## PE P-36:1

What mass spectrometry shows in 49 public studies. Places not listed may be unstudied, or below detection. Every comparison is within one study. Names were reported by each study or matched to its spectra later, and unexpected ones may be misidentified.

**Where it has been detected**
* blood plasma (Homo sapiens); 11 studies
* blood serum (Homo sapiens); 5 studies
* subcutaneous adipose tissue (Homo sapiens); 3 studies
* sciatic nerve (Mus musculus); 3 studies
* retina (Mus musculus); 3 studies
* visceral adipose tissue (Homo sapiens); 2 studies
* Huh-7 Lok cells (Homo sapiens); 2 studies
* blood plasma (Mus musculus); 2 studies
* kidney (Mus musculus); 2 studies
* liver (Mus musculus); 2 studies
* cultured cells (Trypanosoma brucei brucei); 2 studies
* eggs (Aedes albopictus); 1 study
* MDA-MB-468 cells (Homo sapiens); 1 study
* SKOV3IP1 cells (Homo sapiens); 1 study
* adipocytes (Homo sapiens); 1 study
* Huh7 cells (Homo sapiens); 1 study
* GSC 8-11 cells (Homo sapiens); 1 study
* pancreatic cyst fluid (Homo sapiens); 1 study
* skeletal muscle (Homo sapiens); 1 study
* muscle (Homo sapiens); 1 study
* BT-549 cells (Homo sapiens); 1 study
* prostate (Homo sapiens); 1 study
* 22Rv1 cells (Homo sapiens); 1 study
* umbilical cord blood plasma (Homo sapiens); 1 study
* cord blood plasma (Homo sapiens); 1 study
* frontal cortex (Homo sapiens); 1 study
* mammary epithelial stem-like cells (Homo sapiens); 1 study
* dorsal root ganglion (Mus musculus); 1 study
* macrophages (Mus musculus); 1 study
* skeletal muscle (Mus musculus); 1 study
* entorhinal cortex (Mus musculus); 1 study
* primary visual cortex (Mus musculus); 1 study
* cortical neurons (Mus musculus); 1 study
* heart (Mus musculus); 1 study
* blood plasma (Rattus norvegicus); 1 study
* supraspinatus muscle (Rattus norvegicus); 1 study
* distal colon (Rattus norvegicus); 1 study
* colon (Rattus norvegicus); 1 study
* intestinal neoplasm (Rattus norvegicus); 1 study

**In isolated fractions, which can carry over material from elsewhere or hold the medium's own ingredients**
* frontal cortex, extracellular vesicles (Homo sapiens); 1 study
* gastrocnemius muscle, mitochondria (Rattus norvegicus); 1 study

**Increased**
* colon of rats; fish oil vs no fish oil, both with AOM: 1.5x (n=3)
* 11-day-old eggs of Aedes albopictus; diapause-inducing short-day vs diapause-averting long-day photoperiod: 1.6x (n=4)
* left ventricle heart tissue of mice; infarct region 3 h after ischemia/reperfusion vs sham control: 1.6x (n=6)
* left ventricle heart tissue of mice; infarct region 24 h after ischemia/reperfusion vs sham control: 1.9x (n=6)
* left ventricle heart tissue of mice; infarct region 3 days after ischemia/reperfusion vs sham control: 1.5x (n=6)
* human MDA-MB-468 breast cancer cells; 370 µM homocysteine for 48 h vs 100 µM methionine at 0 h: 1.8x (n=4)

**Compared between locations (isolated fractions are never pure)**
* left ventricle heart tissue of mice; infarct vs remote region 3 days after ischemia/reperfusion: 1.6x higher (n=6)